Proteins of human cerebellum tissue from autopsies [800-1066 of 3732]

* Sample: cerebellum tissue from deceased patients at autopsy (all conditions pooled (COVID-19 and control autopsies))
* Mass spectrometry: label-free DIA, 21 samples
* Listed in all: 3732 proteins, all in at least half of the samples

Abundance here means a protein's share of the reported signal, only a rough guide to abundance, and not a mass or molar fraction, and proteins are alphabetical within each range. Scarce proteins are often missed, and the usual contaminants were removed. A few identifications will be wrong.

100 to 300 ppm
* ABHD10, Palmitoyl-protein thioesterase ABHD10, mitochondrial
* ACAT2, Acetyl-CoA acetyltransferase, cytosolic
* ACOT9, Acyl-coenzyme A thioesterase 9, mitochondrial
* ACP1, Low molecular weight phosphotyrosine protein phosphatase
* ACSL6, Long-chain-fatty-acid--CoA ligase 6
* ACTN4, Alpha-actinin-4
* ACTR3, Actin-related protein 3
* AGAP3, Arf-GAP with GTPase, ANK repeat and PH domain-containing protein 3
* AIFM1, Apoptosis-inducing factor 1, mitochondrial
* AK4, Adenylate kinase 4, mitochondrial
* AKAP12, A-kinase anchor protein 12
* AKR1C2, Aldo-keto reductase family 1 member C2
* AKR7A2, Aflatoxin B1 aldehyde reductase member 2
* ALDH4A1, Delta-1-pyrroline-5-carboxylate dehydrogenase, mitochondrial
* AMPH, Amphiphysin
* ANK1, Ankyrin-1
* ANXA2, Annexin A2
* AP1M1, AP-1 complex subunit mu-1
* AP3B2, AP-3 complex subunit beta-2
* API5, Apoptosis inhibitor 5
* APOA1, Apolipoprotein A-I
* APPL1, DCC-interacting protein 13-alpha
* ARFGAP1, ADP-ribosylation factor GTPase-activating protein 1
* ARGLU1, Arginine and glutamate-rich protein 1
* ARHGDIB, Rho GDP-dissociation inhibitor 2
* ARL6IP1, ADP-ribosylation factor-like protein 6-interacting protein 1
* ARPC5, Actin-related protein 2/3 complex subunit 5
* ASS1, Argininosuccinate synthase
* ATP1B3, Sodium/potassium-transporting ATPase subunit beta-3
* ATP2A3, Sarcoplasmic/endoplasmic reticulum calcium ATPase 3
* ATP5ME, ATP synthase F(0) complex subunit e, mitochondrial
* ATP6V1G2, V-type proton ATPase subunit G 2
* BCAS1, Breast carcinoma-amplified sequence 1
* BDH2, Dehydrogenase/reductase SDR family member 6
* BLVRA, Biliverdin reductase A
* BLVRB, Flavin reductase (NADPH)
* BPNT1, 3'(2'),5'-bisphosphate nucleotidase 1
* BSCL2, Seipin
* BUB3, Mitotic checkpoint protein BUB3
* C1QBP, Complement component 1 Q subcomponent-binding protein, mitochondrial
* CACNA2D1, Voltage-dependent calcium channel subunit alpha-2/delta-1
* CACYBP, Calcyclin-binding protein
* CADM1, Cell adhesion molecule 1
* CAP1, Adenylyl cyclase-associated protein 1
* CBLN3, Cerebellin-3
* CD81, CD81 antigen
* CDS2, Phosphatidate cytidylyltransferase 2
* CHMP3, Charged multivesicular body protein 3
* CMAS, N-acylneuraminate cytidylyltransferase
* CMBL, Carboxymethylenebutenolidase homolog
* CMTM5, CKLF-like MARVEL transmembrane domain-containing protein 5
* CNTNAP1, Contactin-associated protein 1
* COMT, Catechol O-methyltransferase
* COPS2, COP9 signalosome complex subunit 2
* COX5A, Cytochrome c oxidase subunit 5A, mitochondrial
* COX5B, Cytochrome c oxidase subunit 5B, mitochondrial
* COX6B1, Cytochrome c oxidase subunit 6B1
* CPLX2, Complexin-2
* CPNE3, Copine-3
* CPNE6, Copine-6
* CPPED1, Serine/threonine-protein phosphatase CPPED1
* CRAT, Carnitine O-acetyltransferase
* CSE1L, Exportin-2
* CSNK2A1, Casein kinase II subunit alpha
* CST3, Cystatin-C
* CSTB, Cystatin-B
* CTNNA1, Catenin alpha-1
* CTNNA2, Catenin alpha-2
* CTSZ, Cathepsin Z
* CYFIP2, Cytoplasmic FMR1-interacting protein 2
* DBT, Lipoamide acyltransferase component of branched-chain alpha-keto acid dehydrogenase complex, mitochondrial
* DCTN3, Dynactin subunit 3
* DDX19A/DDX19B, ATP-dependent RNA helicase DDX19A
* DDX6, Probable ATP-dependent RNA helicase DDX6
* DECR1, 2,4-dienoyl-CoA reductase [(3E)-enoyl-CoA-producing], mitochondrial
* DEK, Protein DEK
* DENR, Density-regulated protein
* DLG2, Disks large homolog 2
* DNAJA1, DnaJ homolog subfamily A member 1
* DNAJC11, DnaJ homolog subfamily C member 11
* DNAJC6, Auxilin
* DNM1L, Dynamin-1-like protein
* DRAP1, Dr1-associated corepressor
* DYNC1I2, Cytoplasmic dynein 1 intermediate chain 2
* EEF1D, Elongation factor 1-delta
* EFHD2, EF-hand domain-containing protein D2
* EHD3, EH domain-containing protein 3
* EIF3D, Eukaryotic translation initiation factor 3 subunit D
* ELAVL1, ELAV-like protein 1
* ELAVL4/ELAVL2/ELAVL3, ELAV-like protein 4
* ELOB, Elongin-B
* EMD, Emerin
* ENOPH1, Enolase-phosphatase E1
* ERLIN2, Erlin-2
* ERP44, Endoplasmic reticulum resident protein 44
* EZR/MSN/RDX, Ezrin
* FARSA, Phenylalanine--tRNA ligase alpha subunit
* FBXO2, F-box only protein 2
* FDPS, Farnesyl pyrophosphate synthase
* FDXR, NADPH:adrenodoxin oxidoreductase, mitochondrial
* FGF12, Fibroblast growth factor 12
* FGG, Fibrinogen gamma chain
* FKBP1A, Peptidyl-prolyl cis-trans isomerase FKBP1A
* FN3K, Fructosamine-3-kinase
* FYN/YES1, Tyrosine-protein kinase Fyn
* G6PD, Glucose-6-phosphate 1-dehydrogenase
* GAD1, Glutamate decarboxylase 1
* GAD2, Glutamate decarboxylase 2
* GET3, ATPase GET3
* GGH, Gamma-glutamyl hydrolase
* GNAI2, Guanine nucleotide-binding protein G(i) subunit alpha-2
* GNPDA1, Glucosamine-6-phosphate deaminase 1
* GPD1L, Glycerol-3-phosphate dehydrogenase 1-like protein
* GPS1, COP9 signalosome complex subunit 1
* GRB2, Growth factor receptor-bound protein 2
* GSTM1/GSTM2/GSTM4, Glutathione S-transferase Mu 1
* GSTM2, Glutathione S-transferase Mu 2
* GSTM3, Glutathione S-transferase Mu 3
* GSTP1, Glutathione S-transferase P
* GUK1, Guanylate kinase
* HAPLN1, Hyaluronan and proteoglycan link protein 1
* HEBP1, Heme-binding protein 1
* HNRNPH3, Heterogeneous nuclear ribonucleoprotein H3
* HPCAL1/HPCA, Hippocalcin-like protein 1
* HSD17B10, 3-hydroxyacyl-CoA dehydrogenase type-2
* HSD17B4, Peroxisomal multifunctional enzyme type 2
* HSDL1, Inactive hydroxysteroid dehydrogenase-like protein 1
* HSP90AB4P, Putative heat shock protein HSP 90-beta 4
* HSPA4, Heat shock 70 kDa protein 4
* HTATSF1, 17S U2 SnRNP complex component HTATSF1
* IARS2, Isoleucine--tRNA ligase, mitochondrial
* IGHM, Immunoglobulin heavy constant mu
* IGKV3-15, Immunoglobulin kappa variable 3-15
* IGLL5, Immunoglobulin lambda-like polypeptide 5
* IVD, Isovaleryl-CoA dehydrogenase, mitochondrial
* KHDRBS1, KH domain-containing, RNA-binding, signal transduction-associated protein 1
* KIAA0513, Uncharacterized protein KIAA0513
* KRAS, GTPase KRas
* LAMP1, Lysosome-associated membrane glycoprotein 1
* LMNB1, Lamin-B1
* LONP1, Lon protease homolog, mitochondrial
* LSM8, U6 snRNA-associated Sm-like protein LSm8
* MAP2, Microtubule-associated protein 2
* MAP6, Microtubule-associated protein 6
* MAPRE1/MAPRE3, Microtubule-associated protein RP/EB family member 1
* MLF2, Myeloid leukemia factor 2
* MPI, Mannose-6-phosphate isomerase
* MTCH1, Mitochondrial carrier homolog 1
* MYH9, Myosin-9
* MYO18A, Unconventional myosin-XVIIIa
* NAE1, NEDD8-activating enzyme E1 regulatory subunit
* NAP1L4, Nucleosome assembly protein 1-like 4
* NDRG3, Protein NDRG3
* NDUFA11, NADH dehydrogenase [ubiquinone] 1 alpha subcomplex subunit 11
* NDUFA13, NADH dehydrogenase [ubiquinone] 1 alpha subcomplex subunit 13
* NDUFB10, NADH dehydrogenase [ubiquinone] 1 beta subcomplex subunit 10
* NDUFB4, NADH dehydrogenase [ubiquinone] 1 beta subcomplex subunit 4
* NDUFC2, NADH dehydrogenase [ubiquinone] 1 subunit C2
* NDUFS2, NADH dehydrogenase [ubiquinone] iron-sulfur protein 2, mitochondrial
* NDUFS3, NADH dehydrogenase [ubiquinone] iron-sulfur protein 3, mitochondrial
* NHERF1, Na(+)/H(+) exchange regulatory cofactor NHE-RF1
* NOP56, Nucleolar protein 56
* NQO1, NAD(P)H dehydrogenase [quinone] 1
* PABPC1, Polyadenylate-binding protein 1
* PCBD1, Pterin-4-alpha-carbinolamine dehydratase
* PCYOX1, Prenylcysteine oxidase 1
* PCYT2, Ethanolamine-phosphate cytidylyltransferase
* PDHX, Pyruvate dehydrogenase protein X component, mitochondrial
* PEPD, Xaa-Pro dipeptidase
* PGRMC1, Membrane-associated progesterone receptor component 1
* PI4KA, Phosphatidylinositol 4-kinase alpha
* PIP4K2A, Phosphatidylinositol 5-phosphate 4-kinase type-2 alpha
* PITHD1, PITH domain-containing protein 1
* PITPNA, Phosphatidylinositol transfer protein alpha isoform
* PNP, Purine nucleoside phosphorylase
* PPA1, Inorganic pyrophosphatase
* PPM1A, Protein phosphatase 1A
* PPP1CB, Serine/threonine-protein phosphatase PP1-beta catalytic subunit
* PPP1R7, Protein phosphatase 1 regulatory subunit 7
* PPP2R2A, Serine/threonine-protein phosphatase 2A 55 kDa regulatory subunit B alpha isoform
* PPP3CB, Serine/threonine-protein phosphatase 2B catalytic subunit beta isoform
* PPP3R1, Calcineurin subunit B type 1
* PPT1, Palmitoyl-protein thioesterase 1
* PRCP, Lysosomal Pro-X carboxypeptidase
* PRPSAP2, Phosphoribosyl pyrophosphate synthase-associated protein 2
* PSMA2, Proteasome subunit alpha type-2
* PSMA3, Proteasome subunit alpha type-3
* PSMA6, Proteasome subunit alpha type-6
* PSMB2, Proteasome subunit beta type-2
* PSMB5, Proteasome subunit beta type-5
* PSMD3, 26S proteasome non-ATPase regulatory subunit 3
* PSPC1, Paraspeckle component 1
* PTGR1, Prostaglandin reductase 1
* PTPA, Serine/threonine-protein phosphatase 2A activator
* PTPN11, Tyrosine-protein phosphatase non-receptor type 11
* PURB, Transcriptional regulator protein Pur-beta
* RAB37, Ras-related protein Rab-37
* RAB4A, Ras-related protein Rab-4A
* RAC1, Ras-related C3 botulinum toxin substrate 1
* RAP1GDS1, Rap1 GTPase-GDP dissociation stimulator 1
* RBMX/RBMXL1, RNA-binding motif protein, X chromosome
* RBP1, Retinol-binding protein 1
* RHOA, Transforming protein RhoA
* RIDA, 2-iminobutanoate/2-iminopropanoate deaminase
* RNPS1, RNA-binding protein with serine-rich domain 1
* RPA2, Replication protein A 32 kDa subunit
* RPL14, Large ribosomal subunit protein eL14
* RPL21, Large ribosomal subunit protein eL21
* RPL30, Large ribosomal subunit protein eL30
* RPL32, Large ribosomal subunit protein eL32
* RPL36AL, Ribosomal protein eL42-like
* RPL38, Large ribosomal subunit protein eL38
* RPLP0, Large ribosomal subunit protein uL10
* RPS13, Small ribosomal subunit protein uS15
* RPS25, Small ribosomal subunit protein eS25
* RUFY3, Protein RUFY3
* RUVBL1, RuvB-like 1
* RUVBL2, RuvB-like 2
* SAMM50, Sorting and assembly machinery component 50 homolog
* SARS1, Serine--tRNA ligase, cytoplasmic
* SBDS, Ribosome maturation protein SBDS
* SCARB2, Lysosome membrane protein 2
* SCN1A/SCN2A, Sodium channel protein type 1 subunit alpha
* SEC22B, Vesicle-trafficking protein SEC22b
* SERPINB1, Leukocyte elastase inhibitor
* SIRT2, NAD-dependent protein deacetylase sirtuin-2
* SLC2A1, Solute carrier family 2, facilitated glucose transporter member 1
* SLC32A1, Vesicular inhibitory amino acid transporter
* SLC6A1, Sodium- and chloride-dependent GABA transporter 1
* SLC6A17, Sodium-dependent neutral amino acid transporter SLC6A17
* SLC7A5, Large neutral amino acids transporter small subunit 1
* SMS, Spermine synthase
* SNRPD1, Small nuclear ribonucleoprotein Sm D1
* SNX3, Sorting nexin-3
* SRP14, Signal recognition particle 14 kDa protein
* SUB1, Activated RNA polymerase II transcriptional coactivator p15
* SUGT1, Protein SGT1 homolog
* SYT12, Synaptotagmin-12
* TARDBP, TAR DNA-binding protein 43
* TARS1, Threonine--tRNA ligase 1, cytoplasmic
* TECR, Very-long-chain enoyl-CoA reductase
* THUMPD1, THUMP domain-containing protein 1
* TJP2, Tight junction protein 2
* TMA7, Translation machinery-associated protein 7
* TMEM106B, Transmembrane protein 106B
* TMEM109, Voltage-gated monoatomic cation channel TMEM109
* TMEM11, Transmembrane protein 11, mitochondrial
* TMEM205, Transmembrane protein 205
* TMEM35A, Novel acetylcholine receptor chaperone
* TMOD2, Tropomodulin-2
* TMT1A, Thiol S-methyltransferase TMT1A
* TMX4, Thioredoxin-related transmembrane protein 4
* TOMM20, Mitochondrial import receptor subunit TOM20 homolog
* TOMM70, Mitochondrial import receptor subunit TOM70
* TPP1, Tripeptidyl-peptidase 1
* TRIM2, Tripartite motif-containing protein 2
* TRIM28, Transcription intermediary factor 1-beta
* TTC7B, Tetratricopeptide repeat protein 7B
* U2AF1, Splicing factor U2AF 35 kDa subunit
* UBE2M, NEDD8-conjugating enzyme Ubc12
* UQCRQ, Cytochrome b-c1 complex subunit 8
* USP5, Ubiquitin carboxyl-terminal hydrolase 5
* VPS26A, Vacuolar protein sorting-associated protein 26A
* WDR17, WD repeat-containing protein 17
* WDR7, WD repeat-containing protein 7
* WIPI2, WD repeat domain phosphoinositide-interacting protein 2
* XPO1, Exportin-1